## Lipopolysaccharide 1,6-galactosyltransferase (waaB), Escherichia coli

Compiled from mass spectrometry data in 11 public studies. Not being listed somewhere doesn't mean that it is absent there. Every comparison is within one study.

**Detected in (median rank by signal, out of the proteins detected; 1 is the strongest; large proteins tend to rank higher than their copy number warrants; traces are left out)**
• cultured cells (Escherichia coli with Escherichia virus T7): rank 1500 of 2700 (1 study)
• cultured cells: rank 1500 of 2400 (6 studies, 590 to 1700)
• biofilm: rank 1600 of 2400 (1 study)

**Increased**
• uropathogenic Escherichia coli CFT073 cells grown in MOPS glucose minimal medium | aerobic vs anaerobic growth, wild type | 13× (n=3)
• Escherichia coli K-12 MG1655 cultures | 5x rnpA49 amplification vs rnpA49 parent, both at 30 C | 1.5× (n=2)
• soluble fraction of E. coli delta metC cells grown in minimal medium to stationary phase | Resc4 expression vs natural metC expression | 1.8× (n=3)

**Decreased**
• Escherichia coli K-12 cells | editing-deficient IleRS vs wild-type IleRS, both with clpB deletion and valine added | 1.5× (n=4)
• Escherichia coli K-12 cells | valine added vs no addition, editing-deficient IleRS with clpB deletion | 1.5× (n=4)